**zc3h7b (Zinc finger CCCH-type-containing 7Bb) in Danio rerio [E7F4T4]**

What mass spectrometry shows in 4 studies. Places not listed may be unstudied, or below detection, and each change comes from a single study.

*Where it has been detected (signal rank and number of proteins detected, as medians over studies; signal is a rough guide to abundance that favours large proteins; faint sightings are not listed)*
- embryo	no. 1900 of 7700 (1 study)
- larva	no. 2200 of 6000 (1 study)
- ventricle	no. 2400 of 5000 (1 study)
- atrium	no. 2500 of 5300 (1 study)
- larval trunk	no. 2800 of 5700 (1 study)